# Danio rerio ppib Peptidyl-prolyl cis-trans isomerase

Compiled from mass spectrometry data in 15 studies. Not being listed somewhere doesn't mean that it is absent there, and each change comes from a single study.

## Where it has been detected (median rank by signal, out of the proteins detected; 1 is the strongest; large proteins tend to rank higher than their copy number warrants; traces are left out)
• PAC2 cells  no. 85 of 6400 (1 study)
• liver  no. 63 of 3000 (2 studies, 26 to 100)
• endothelial cells  no. 120 of 2000 (1 study)
• larva  no. 210 of 3700 (2 studies, 150 to 260)
• testis  no. 170 of 1100 (1 study)
• larval trunk  no. 390 of 5700 (1 study)
• atrium  no. 500 of 5300 (1 study)
• ventricle  no. 540 of 5000 (1 study)
• eye  no. 330 of 1700 (2 studies, 290 to 380)
• embryo  no. 350 of 1500 (1 study)
• sperm  no. 890 of 4700 (1 study)
• heart  no. 560 of 1200 (1 study)

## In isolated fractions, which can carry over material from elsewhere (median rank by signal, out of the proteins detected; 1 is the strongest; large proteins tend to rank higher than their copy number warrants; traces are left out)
• lens, nucleus  no. 200 of 1500 (1 study)
• lens, cortex  no. 290 of 1600 (1 study)

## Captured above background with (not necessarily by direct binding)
• ventricles of adult zebrafish hearts; fully decellularized vs native whole ventricles: quantified only in fully decellularized (n=3)

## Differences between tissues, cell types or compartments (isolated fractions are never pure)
• lens of adult wild-type AB zebrafish; lens nucleus vs lens cortex: 1.8-fold higher (n=3)